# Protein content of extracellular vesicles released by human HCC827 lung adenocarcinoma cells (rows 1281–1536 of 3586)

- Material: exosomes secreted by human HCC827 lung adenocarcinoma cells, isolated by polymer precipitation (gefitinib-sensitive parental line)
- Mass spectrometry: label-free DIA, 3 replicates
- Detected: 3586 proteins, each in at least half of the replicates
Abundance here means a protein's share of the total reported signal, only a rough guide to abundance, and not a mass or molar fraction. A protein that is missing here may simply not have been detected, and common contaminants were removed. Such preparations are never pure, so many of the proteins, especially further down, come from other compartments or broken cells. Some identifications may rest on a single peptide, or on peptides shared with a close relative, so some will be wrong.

| rank | symbol | name | amount (ppm) | usual location |
| --- | --- | --- | --- | --- |
| 1281 | FAM120B | Constitutive coactivator of peroxisome proliferator-activated receptor gamma | 88 | nucleus |
| 1282 | TRNT1 | CCA tRNA nucleotidyltransferase 1, mitochondrial | 87 | mitochondrion and cytoplasm |
| 1283 | UBR1 | E3 ubiquitin-protein ligase UBR1 | 87 | cytoplasm and cytosol |
| 1284 | ANP32A | Acidic leucine-rich nuclear phosphoprotein 32 family member A | 87 | nucleus and cytoplasm |
| 1285 | FSCN1 | Fascin | 87 | cytoplasm and cytosol |
| 1286 | RPL10 | Large ribosomal subunit protein uL16 | 87 | cytoplasm |
| 1287 | MYO3B | Myosin-IIIb | 87 | cytoplasm and cytoskeleton |
| 1288 | MTR | Methionine synthase | 87 | cytoplasm |
| 1289 | GALK2 | N-acetylgalactosamine kinase | 87 |  |
| 1290 | CCAR1 | Cell division cycle and apoptosis regulator protein 1 | 87 | cytoplasm and perinuclear region |
| 1291 | GPI | Glucose-6-phosphate isomerase | 87 | cytoplasm and secreted |
| 1292 | STC2 | Stanniocalcin-2 | 86 | secreted |
| 1293 | ACP5 | Tartrate-resistant acid phosphatase type 5 | 86 | lysosome |
| 1294 | TRAPPC4 | Trafficking protein particle complex subunit 4 | 86 | postsynaptic cell membrane and Golgi |
| 1295 | FBXO21 | F-box only protein 21 | 86 |  |
| 1296 | PAK2 | Serine/threonine-protein kinase PAK 2 | 86 | cytoplasm and nucleus |
| 1297 | MRE11 | Double-strand break repair protein MRE11 | 86 | nucleus and chromosome |
| 1298 | PGM2 | Phosphopentomutase | 86 | cytoplasm and cytosol |
| 1299 | MPST | 3-mercaptopyruvate sulfurtransferase | 86 | cytoplasm and mitochondrion |
| 1300 | TRA2B | Transformer-2 protein homolog beta | 85 | nucleus |
| 1301 | HECTD1 | E3 ubiquitin-protein ligase HECTD1 | 85 |  |
| 1302 | DIP2B | Disco-interacting protein 2 homolog B | 85 | cell projection and dendrite |
| 1303 | TAB1 | TGF-beta-activated kinase 1 and MAP3K7-binding protein 1 | 85 | cytoplasm and cytosol |
| 1304 | RPA3 | Replication protein A 14 kDa subunit | 85 | nucleus |
| 1305 | NME1 | Nucleoside diphosphate kinase A | 85 | cytoplasm and nucleus |
| 1306 | DPP7 | Dipeptidyl peptidase 2 | 84 | lysosome and cytoplasmic vesicle |
| 1307 | CAPZB | F-actin-capping protein subunit beta | 84 | cytoplasm and cytoskeleton |
| 1308 | ANXA7 | Annexin A7 | 84 |  |
| 1309 | ITCH | E3 ubiquitin-protein ligase Itchy homolog | 84 | cell membrane and cytoplasm |
| 1310 | MAPDA | N6-Methyl-AMP deaminase | 84 |  |
| 1311 | UCHL5 | Ubiquitin carboxyl-terminal hydrolase isozyme L5 | 83 | cytoplasm and nucleus |
| 1312 | GTF2I | General transcription factor II-I | 83 | cytoplasm and nucleus |
| 1313 | DNAJC3 | DnaJ homolog subfamily C member 3 | 83 | endoplasmic reticulum |
| 1314 | HMGB3 | High mobility group protein B3 | 83 | nucleus and chromosome |
| 1315 | AFDN | Afadin | 83 | cell junction and adherens junction |
| 1316 | ZMYND8 | MYND-type zinc finger-containing chromatin reader ZMYND8 | 83 | nucleus and chromosome |
| 1317 | ACAT2 | Acetyl-CoA acetyltransferase, cytosolic | 83 | cytoplasm and cytosol |
| 1318 | RTRAF | RNA transcription, translation and transport factor protein | 83 | nucleus and cytoplasm |
| 1319 | CTSZ | Cathepsin Z | 83 | lysosome |
| 1320 | CDK5RAP3 | CDK5 regulatory subunit-associated protein 3 | 83 | endoplasmic reticulum and cytoplasm |
| 1321 | HNRNPR | Heterogeneous nuclear ribonucleoprotein R | 83 | nucleus and microsome |
| 1322 | SEC23IP | SEC23-interacting protein | 82 | cytoplasmic vesicle and copii-coated vesicle membrane |
| 1323 | ATG4B | Cysteine protease ATG4B | 82 | cytoplasm and cytosol |
| 1324 | HYPK | Huntingtin-interacting protein K | 82 | nucleus and cytoplasm |
| 1325 | PIGR | Polymeric immunoglobulin receptor | 82 | cell membrane and secreted |
| 1326 | HSPE1 | 10 kDa heat shock protein, mitochondrial | 82 | mitochondrion |
| 1327 | PROS1 | Vitamin K-dependent protein S | 82 | secreted |
| 1328 | TKFC | Triokinase/FMN cyclase | 82 |  |
| 1329 | DNAJC10 | DnaJ homolog subfamily C member 10 | 82 | endoplasmic reticulum |
| 1330 | DSTN | Destrin | 81 |  |
| 1331 | GALNT12 | Polypeptide N-acetylgalactosaminyltransferase 12 | 81 | Golgi |
| 1332 | RMC1 | Regulator of MON1-CCZ1 complex | 81 | lysosome and late endosome membrane |
| 1333 | CC2D1B | Coiled-coil and C2 domain-containing protein 1B | 81 | nucleus |
| 1334 | PRKAR1A | cAMP-dependent protein kinase type I-alpha regulatory subunit | 81 | cell membrane |
| 1335 | SLC25A6 | ADP/ATP translocase 3 | 81 | mitochondrion and membrane |
| 1336 | SEC24B | Protein transport protein Sec24B | 81 | cytoplasmic vesicle and copii-coated vesicle membrane |
| 1337 | TRAP1 | Heat shock protein 75 kDa, mitochondrial | 81 | mitochondrion |
| 1338 | LRRC47 | Leucine-rich repeat-containing protein 47 | 81 |  |
| 1339 | SLC39A10 | Zinc transporter ZIP10 | 80 | cell membrane and apical cell membrane |
| 1340 | HDHD2 | Haloacid dehalogenase-like hydrolase domain-containing protein 2 | 80 |  |
| 1341 | EPS8L2 | Epidermal growth factor receptor kinase substrate 8-like protein 2 | 80 | cytoplasm and cell projection |
| 1342 | CTSV | Cathepsin L2 | 80 | lysosome |
| 1343 | RPL31 | Large ribosomal subunit protein eL31 | 80 | cytoplasm |
| 1344 | EXOSC10 | Exosome complex component 10 | 80 | cytoplasm and nucleus |
| 1345 | C1QBP | Complement component 1 Q subcomponent-binding protein, mitochondrial | 80 | mitochondrion and nucleus |
| 1346 | DAG1 | Dystroglycan 1 | 80 | secreted and extracellular space |
| 1347 | HADH | Hydroxyacyl-coenzyme A dehydrogenase, mitochondrial | 80 | mitochondrion |
| 1348 | BIN1 | Myc box-dependent-interacting protein 1 | 80 | nucleus and cytoplasm |
| 1349 | CPSF6 | Cleavage and polyadenylation specificity factor subunit 6 | 80 | nucleus and nucleoplasm |
| 1350 | GLS | Glutaminase kidney isoform, mitochondrial | 80 | mitochondrion and cytoplasm |
| 1351 | AKT1 | RAC-alpha serine/threonine-protein kinase | 79 | cytoplasm and nucleus |
| 1352 | COMMD1 | COMM domain-containing protein 1 | 79 | nucleus and cytoplasm |
| 1353 | TBK1 | Serine/threonine-protein kinase TBK1 | 79 | cytoplasm |
| 1354 | G3BP2 | Ras GTPase-activating protein-binding protein 2 | 79 | cytoplasm and stress granule |
| 1355 | FLAD1 | FAD synthase | 79 | mitochondrion and cytoplasm |
| 1356 | RPS6KA3 | Ribosomal protein S6 kinase alpha-3 | 79 | nucleus and cytoplasm |
| 1357 | PCDH7 | Protocadherin-7 | 79 | cell membrane |
| 1358 | FDFT1 | Squalene synthase | 79 | endoplasmic reticulum |
| 1359 | SF3B2 | Splicing factor 3B subunit 2 | 79 | nucleus |
| 1360 | PFDN5 | Prefoldin subunit 5 | 79 | nucleus and cytoplasm |
| 1361 | LAP3 | Cytosol aminopeptidase | 78 | cytoplasm |
| 1362 | EIF2S2 | Eukaryotic translation initiation factor 2 subunit 2 | 78 | cytoplasm and cytosol |
| 1363 | UPF2 | Regulator of nonsense transcripts 2 | 78 | cytoplasm and perinuclear region |
| 1364 | TFG | Protein TFG | 78 | endoplasmic reticulum |
| 1365 | ACOX1 | Peroxisomal acyl-coenzyme A oxidase 1 | 78 | peroxisome |
| 1366 | B4GALT3 | Beta-1,4-galactosyltransferase 3 | 78 | Golgi |
| 1367 | EIF2B2 | Translation initiation factor eIF2B subunit beta | 78 | cytoplasm and cytosol |
| 1368 | SLC4A7 | Sodium bicarbonate cotransporter 3 | 78 | basolateral cell membrane and apical cell membrane |
| 1369 | HNRNPA0 | Heterogeneous nuclear ribonucleoprotein A0 | 78 | nucleus |
| 1370 | SLC30A1 | Proton-coupled zinc antiporter SLC30A1 | 77 | cell membrane and basolateral cell membrane |
| 1371 | PAFAH1B2 | Platelet-activating factor acetylhydrolase IB subunit alpha2 | 77 | cytoplasm |
| 1372 | RALB | Ras-related protein Ral-B | 77 | cell membrane and midbody |
| 1373 | SRC | Proto-oncogene tyrosine-protein kinase Src | 77 | cell membrane and mitochondrion |
| 1374 | EPS15 | Epidermal growth factor receptor substrate 15 | 77 | cytoplasm and cell membrane |
| 1375 | ETF1 | Eukaryotic peptide chain release factor subunit 1 | 77 | cytoplasm |
| 1376 | EXOSC9 | Exosome complex component RRP45 | 77 | cytoplasm and nucleus |
| 1377 | TAF9/TAF9B | Transcription initiation factor TFIID subunit 9 | 77 | nucleus |
| 1378 | TNFAIP3 | Tumor necrosis factor alpha-induced protein 3 | 77 | cytoplasm and nucleus |
| 1379 | TPT1 | Translationally-controlled tumor protein | 76 | cytoplasm |
| 1380 | IGSF3 | Immunoglobulin superfamily member 3 | 76 | membrane |
| 1381 | BSPRY | B box and SPRY domain-containing protein | 76 | cytoplasm and membrane |
| 1382 | RO60 | RNA-binding protein RO60 | 76 | cytoplasm |
| 1383 | SF3A2 | Splicing factor 3A subunit 2 | 76 | nucleus |
| 1384 | ELOC | Elongin-C | 76 | nucleus |
| 1385 | CDCP1 | CUB domain-containing protein 1 | 76 | cell membrane and secreted |
| 1386 | PGP | Glycerol-3-phosphate phosphatase | 76 |  |
| 1387 | ARPC4 | Actin-related protein 2/3 complex subunit 4 | 75 | cytoplasm and cytoskeleton |
| 1388 | NFKB1 | Nuclear factor NF-kappa-B p105 subunit | 75 | cytoplasm and nucleus |
| 1389 | DCTN4 | Dynactin subunit 4 | 75 | cytoplasm and cytoskeleton |
| 1390 | UNC119B | Protein unc-119 homolog B | 75 | cell projection and cilium |
| 1391 | MAP2K3 | Dual specificity mitogen-activated protein kinase kinase 3 | 75 |  |
| 1392 | DBNL | Drebrin-like protein | 75 | cytoplasm and cytoskeleton |
| 1393 | IPO11 | Importin-11 | 75 | cytoplasm and nucleus |
| 1394 | RPS8 | Small ribosomal subunit protein eS8 | 75 | cytoplasm and membrane |
| 1395 | NUP93 | Nuclear pore complex protein Nup93 | 75 | nucleus and nuclear pore complex |
| 1396 | NLN | Neurolysin, mitochondrial | 75 | mitochondrion and cytoplasm |
| 1397 | EXOC8 | Exocyst complex component 8 | 75 | cytoplasm and perinuclear region |
| 1398 | INPP4A | Inositol polyphosphate-4-phosphatase type I A | 74 | early endosome membrane and recycling endosome membrane |
| 1399 | LMAN2 | Vesicular integral-membrane protein VIP36 | 74 | endoplasmic reticulum and Golgi |
| 1400 | OGFR | Opioid growth factor receptor | 74 | cytoplasm and nucleus |
| 1401 | CORO1A | Coronin-1A | 74 | cytoplasm and cytoskeleton |
| 1402 | PSMD14 | 26S proteasome non-ATPase regulatory subunit 14 | 74 |  |
| 1403 | LOXL2 | Lysyl oxidase homolog 2 | 74 | secreted and extracellular space |
| 1404 | LTBP3 | Latent-transforming growth factor beta-binding protein 3 | 74 | secreted and extracellular space |
| 1405 | GIT1 | ARF GTPase-activating protein GIT1 | 74 | cytoplasm and synapse |
| 1406 | RPA2 | Replication protein A 32 kDa subunit | 74 | nucleus and pml body |
| 1407 | GLMN | Glomulin | 74 |  |
| 1408 | RABL6 | Rab-like protein 6 | 74 | cytoplasm and nucleus |
| 1409 | ALDH9A1 | 4-trimethylaminobutyraldehyde dehydrogenase | 74 | cytoplasm and cytosol |
| 1410 | FAM98A | Protein FAM98A | 73 |  |
| 1411 | COMMD4 | COMM domain-containing protein 4 | 73 | cytoplasm and nucleus |
| 1412 | VPS33A | Vacuolar protein sorting-associated protein 33A | 73 | cytoplasmic vesicle and late endosome membrane |
| 1413 | ABRAXAS2 | BRISC complex subunit Abraxas 2 | 73 | cytoplasm and nucleus |
| 1414 | MOGS | Mannosyl-oligosaccharide glucosidase | 73 | endoplasmic reticulum |
| 1415 | TBCK | TBC domain-containing protein kinase-like protein | 73 | cytoplasm and cytoskeleton |
| 1416 | LRPPRC | Leucine-rich PPR motif-containing protein, mitochondrial | 73 | mitochondrion and nucleus |
| 1417 | CD63 | CD63 antigen | 73 | cell membrane and lysosome |
| 1418 | UNC45A | Protein unc-45 homolog A | 73 | cytoplasm and perinuclear region |
| 1419 | TRIM25 | E3 ubiquitin/ISG15 ligase TRIM25 | 72 | cytoplasm and stress granule |
| 1420 | VAV2 | Guanine nucleotide exchange factor VAV2 | 72 |  |
| 1421 | HELZ2 | 3'-5' exoribonuclease HELZ2 | 72 | cytoplasm |
| 1422 | DDT | D-dopachrome decarboxylase | 72 | cytoplasm |
| 1423 | XRN2 | 5'-3' exoribonuclease 2 | 72 | nucleus and nucleolus |
| 1424 | CEMIP2 | Cell surface hyaluronidase CEMIP2 | 72 | cell membrane |
| 1425 | ZWILCH | Protein zwilch homolog | 72 | chromosome and centromere |
| 1426 | C1S | Complement C1s subcomponent | 72 | secreted and cell surface |
| 1427 | HELZ | Probable helicase with zinc finger domain | 72 | nucleus |
| 1428 | INTS13 | Integrator complex subunit 13 | 72 | nucleus and cytoplasm |
| 1429 | ATXN3 | Ataxin-3 | 72 | nucleus and lysosome |
| 1430 | SNRPD3 | Small nuclear ribonucleoprotein Sm D3 | 72 | cytoplasm and cytosol |
| 1431 | CSTF2 | Cleavage stimulation factor subunit 2 | 72 | nucleus |
| 1432 | PRKCSH | Glucosidase 2 subunit beta | 72 | endoplasmic reticulum |
| 1433 | NEDD1 | Protein NEDD1 | 72 | cytoplasm and cytoskeleton |
| 1434 | ARHGEF16 | Rho guanine nucleotide exchange factor 16 | 72 | cytoplasm |
| 1435 | HSPA9 | Stress-70 protein, mitochondrial | 71 | mitochondrion and nucleus |
| 1436 | PLXNA1 | Plexin-A1 | 71 | cell membrane |
| 1437 | TRMT6 | tRNA (adenine(58)-N(1))-methyltransferase non-catalytic subunit TRM6 | 71 | nucleus |
| 1438 | PPM1G | Protein phosphatase 1G | 71 | cytoplasm and membrane |
| 1439 | VASP | Vasodilator-stimulated phosphoprotein | 71 | cytoplasm and cytoskeleton |
| 1440 | ENO3 | Beta-enolase | 71 | cytoplasm |
| 1441 | AP1S1 | AP-1 complex subunit sigma-1A | 71 | Golgi and cytoplasmic vesicle membrane |
| 1442 | CLDN7 | Claudin-7 | 71 | cell membrane and basolateral cell membrane |
| 1443 | CHORDC1 | Cysteine and histidine-rich domain-containing protein 1 | 71 |  |
| 1444 | CSTF3 | Cleavage stimulation factor subunit 3 | 70 | nucleus |
| 1445 | IFI30 | Gamma-interferon-inducible lysosomal thiol reductase | 70 | secreted and lysosome |
| 1446 | SLC44A1 | Choline transporter-like protein 1 | 70 | cell membrane and mitochondrion |
| 1447 | UFSP2 | Ufm1-specific protease 2 | 70 | endoplasmic reticulum and cytoplasm |
| 1448 | MUC5AC | Mucin-5AC | 70 | secreted |
| 1449 | EIF3G | Eukaryotic translation initiation factor 3 subunit G | 70 | cytoplasm and nucleus |
| 1450 | TUBG1 | Tubulin gamma-1 chain | 70 | cytoplasm and cytoskeleton |
| 1451 | BIRC6 | Dual E2 ubiquitin-conjugating enzyme/E3 ubiquitin-protein ligase BIRC6 | 70 | Golgi and endosome |
| 1452 | AKR7A2 | Aflatoxin B1 aldehyde reductase member 2 | 70 | mitochondrion and Golgi |
| 1453 | SMARCA5 | SWI/SNF-related matrix-associated actin-dependent regulator of chromatin subfamily A member 5 | 70 | nucleus and chromosome |
| 1454 | FN3KRP | Ketosamine-3-kinase | 70 |  |
| 1455 | SNRNP40 | U5 small nuclear ribonucleoprotein 40 kDa protein | 70 | nucleus |
| 1456 | ATG7 | Ubiquitin-like modifier-activating enzyme ATG7 | 70 | cytoplasm and preautophagosomal structure |
| 1457 | PARP4 | Protein mono-ADP-ribosyltransferase PARP4 | 70 | cytoplasm and nucleus |
| 1458 | COG2 | Conserved oligomeric Golgi complex subunit 2 | 69 | Golgi |
| 1459 | PIK3C3 | Phosphatidylinositol 3-kinase catalytic subunit type 3 | 69 | midbody and late endosome |
| 1460 | IFI44L | Interferon-induced protein 44-like | 69 | cytoplasm |
| 1461 | RAB5C | Ras-related protein Rab-5C | 69 | cell membrane and early endosome membrane |
| 1462 | NCKIPSD | NCK-interacting protein with SH3 domain | 69 | nucleus |
| 1463 | FIS1 | Mitochondrial fission 1 protein | 69 | mitochondrion and peroxisome |
| 1464 | PML | Protein PML | 69 | nucleus and nucleoplasm |
| 1465 | PREP | Prolyl endopeptidase | 69 | cytoplasm |
| 1466 | MICAL3 | [F-actin]-monooxygenase MICAL3 | 69 | cytoplasm and cell cortex |
| 1467 | DBR1 | Lariat debranching enzyme | 69 | nucleus |
| 1468 | ARFGEF2 | Brefeldin A-inhibited guanine nucleotide-exchange protein 2 | 69 | cytoplasm and membrane |
| 1469 | TBC1D4 | TBC1 domain family member 4 | 69 | cytoplasm |
| 1470 | ROR1 | Inactive tyrosine-protein kinase transmembrane receptor ROR1 | 69 | membrane and cell projection |
| 1471 | NOP56 | Nucleolar protein 56 | 69 | nucleus and nucleolus |
| 1472 | LRP5 | Low-density lipoprotein receptor-related protein 5 | 69 | membrane and endoplasmic reticulum |
| 1473 | TXNDC17 | Thioredoxin domain-containing protein 17 | 69 | cytoplasm |
| 1474 | FRYL | Protein furry homolog-like | 69 |  |
| 1475 | THAP12 | 52 kDa repressor of the inhibitor of the protein kinase | 69 |  |
| 1476 | TIAL1 | Nucleolysin TIAR | 68 | nucleus and cytoplasm |
| 1477 | ATF6B | Cyclic AMP-dependent transcription factor ATF-6 beta | 68 | endoplasmic reticulum and nucleus |
| 1478 | VPS45 | Vacuolar protein sorting-associated protein 45 | 68 | Golgi and endosome membrane |
| 1479 | NUDT1 | Oxidized purine nucleoside triphosphate hydrolase | 68 | cytoplasm and cytosol |
| 1480 | OPLAH | 5-oxoprolinase | 68 | cytoplasm and cytosol |
| 1481 | NUDT19 | Acyl-coenzyme A diphosphatase NUDT19 | 68 | peroxisome |
| 1482 | KIF23 | Kinesin-like protein KIF23 | 68 | nucleus and cytoplasm |
| 1483 | TELO2 | Telomere length regulation protein TEL2 homolog | 68 | cytoplasm and membrane |
| 1484 | ST8SIA4 | CMP-N-acetylneuraminate-poly-alpha-2,8-sialyltransferase | 68 | Golgi and secreted |
| 1485 | TXNDC5 | Thioredoxin domain-containing protein 5 | 68 | endoplasmic reticulum |
| 1486 | MAP1B | Microtubule-associated protein 1B | 68 | cytoplasm and cytoskeleton |
| 1487 | ATP6V1E1 | V-type proton ATPase subunit E 1 | 68 | apical cell membrane and cytoplasmic vesicle |
| 1488 | MYL6B | Myosin light chain 6B | 68 |  |
| 1489 | TGM2 | Protein-glutamine gamma-glutamyltransferase 2 | 68 | cytoplasm and cytosol |
| 1490 | SEMA3G | Semaphorin-3G | 67 | secreted |
| 1491 | POLR2E | DNA-directed RNA polymerases I, II, and III subunit RPABC1 | 67 | nucleus and nucleolus |
| 1492 | SEH1L | Nucleoporin SEH1 | 67 | chromosome and centromere |
| 1493 | GSPT2 | Eukaryotic peptide chain release factor GTP-binding subunit ERF3B | 67 | cytoplasm |
| 1494 | TBC1D13 | TBC1 domain family member 13 | 67 | membrane and cytoplasm |
| 1495 | AVL9 | Late secretory pathway protein AVL9 homolog | 67 | recycling endosome and membrane |
| 1496 | B4GALT5 | Beta-1,4-galactosyltransferase 5 | 67 | Golgi |
| 1497 | GALNT7 | N-acetylgalactosaminyltransferase 7 | 67 | Golgi |
| 1498 | GSS | Glutathione synthetase | 67 |  |
| 1499 | AP2B1 | AP-2 complex subunit beta | 67 | cell membrane and membrane |
| 1500 | TMED9 | Transmembrane emp24 domain-containing protein 9 | 67 | endoplasmic reticulum and Golgi |
| 1501 | RPL15 | Large ribosomal subunit protein eL15 | 67 | cytoplasm |
| 1502 | PUS1 | Pseudouridylate synthase 1 homolog | 67 | mitochondrion and nucleus |
| 1503 | TJAP1 | Tight junction-associated protein 1 | 67 | Golgi and cell junction |
| 1504 | PPAT | Amidophosphoribosyltransferase | 66 |  |
| 1505 | HADHB | Trifunctional enzyme subunit beta, mitochondrial | 66 | mitochondrion and endoplasmic reticulum |
| 1506 | QSOX2 | Sulfhydryl oxidase 2 | 66 | membrane and secreted |
| 1507 | VPS4B | Vacuolar protein sorting-associated protein 4B | 66 | late endosome membrane |
| 1508 | MMP11 | Stromelysin-3 | 66 | secreted and extracellular space |
| 1509 | PRP4K | Serine/threonine-protein kinase PRP4 homolog | 66 | nucleus and chromosome |
| 1510 | MDH2 | Malate dehydrogenase, mitochondrial | 66 | mitochondrion |
| 1511 | VIRMA | Protein virilizer homolog | 66 | nucleus and nucleoplasm |
| 1512 | PPA1 | Inorganic pyrophosphatase | 66 | cytoplasm |
| 1513 | AMY1B/AMY1C/AMY1A/… | Alpha-amylase 1B | 66 | secreted |
| 1514 | HARS1 | Histidine--tRNA ligase, cytoplasmic | 66 | cytoplasm |
| 1515 | NRP1 | Neuropilin-1 | 66 | secreted and mitochondrion |
| 1516 | DPP3 | Dipeptidyl peptidase 3 | 66 | cytoplasm and cytosol |
| 1517 | TWF1 | Twinfilin-1 | 66 | cytoplasm and cytoskeleton |
| 1518 | PKP3 | Plakophilin-3 | 66 | nucleus and cell junction |
| 1519 | MTA1 | Metastasis-associated protein MTA1 | 66 | nucleus and cytoplasm |
| 1520 | S100A10 | Protein S100-A10 | 66 |  |
| 1521 | TRIM2 | Tripartite motif-containing protein 2 | 65 | cytoplasm |
| 1522 | PSMB5 | Proteasome subunit beta type-5 | 65 | cytoplasm and nucleus |
| 1523 | MTMR2 | Phosphatidylinositol-3,5-bisphosphate 3-phosphatase MTMR2 | 65 | cytoplasm and early endosome membrane |
| 1524 | DPH1 | 2-(3-amino-3-carboxypropyl)histidine synthase subunit 1 | 65 | nucleus and cytoplasm |
| 1525 | MOV10 | Helicase MOV-10 | 65 | cytoplasm and p-body |
| 1526 | ATG16L1 | Autophagy-related protein 16-1 | 65 | cytoplasm and preautophagosomal structure membrane |
| 1527 | TIGAR | Fructose-2,6-bisphosphatase TIGAR | 65 | cytoplasm and nucleus |
| 1528 | TEP1 | Telomerase protein component 1 | 65 | nucleus and chromosome |
| 1529 | THBS4 | Thrombospondin-4 | 65 | endoplasmic reticulum and sarcoplasmic reticulum |
| 1530 | CYP20A1 | Cytochrome P450 20A1 | 65 | membrane |
| 1531 | SMARCD1 | SWI/SNF-related matrix-associated actin-dependent regulator of chromatin subfamily D member 1 | 65 | nucleus |
| 1532 | TOE1 | Target of EGR1 protein 1 | 65 | nucleus and nucleolus |
| 1533 | POLD1 | DNA polymerase delta catalytic subunit | 65 | nucleus |
| 1534 | PRKAA1 | 5'-AMP-activated protein kinase catalytic subunit alpha-1 | 65 | cytoplasm and nucleus |
| 1535 | NUP37 | Nucleoporin Nup37 | 64 | chromosome and centromere |
| 1536 | RAD9A | Cell cycle checkpoint control protein RAD9A | 64 | nucleus |